Drosophila melanogaster Ctr1B Copper transport protein

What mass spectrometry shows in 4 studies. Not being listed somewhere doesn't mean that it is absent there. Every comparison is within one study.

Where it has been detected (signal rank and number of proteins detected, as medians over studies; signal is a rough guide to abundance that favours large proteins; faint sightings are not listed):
midgut | rank 400 of 1400 (1 study)
prepupa | rank 3200 of 6900 (1 study)
larva | rank 2900 of 5100 (2 studies, 2800 to 3000)

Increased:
Lsp2 knockdown vs control — Drosophila melanogaster prepupae — 1.7× (n=6)

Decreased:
P. entomophila infection (6 h) vs uninfected — dissected guts of adult male Drosophila melanogaster — 1.6× (n=5)
P. entomophila infection (16 h) vs uninfected — dissected guts of adult male Drosophila melanogaster — 2.1× (n=5)
P. entomophila infection (16 h) vs uninfected — dissected guts of adult female Drosophila melanogaster — 2.5× (n=5)